== Ovis aries PGD, 6-phosphogluconate dehydrogenase, decarboxylating ==

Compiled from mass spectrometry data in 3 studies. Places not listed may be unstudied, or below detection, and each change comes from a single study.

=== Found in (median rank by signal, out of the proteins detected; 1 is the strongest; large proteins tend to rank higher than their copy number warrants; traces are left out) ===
• liver | no. 150 of 3400 (1 study)
• lymphatic muscle cells | no. 80 of 770 (1 study)

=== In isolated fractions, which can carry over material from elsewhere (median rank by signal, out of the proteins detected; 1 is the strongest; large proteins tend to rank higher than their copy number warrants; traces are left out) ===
• amniotic epithelial cells, culture medium | no. 330 of 2400 (1 study)
• amniotic epithelial cells, microvesicle-depleted culture medium | no. 500 of 2100 (1 study)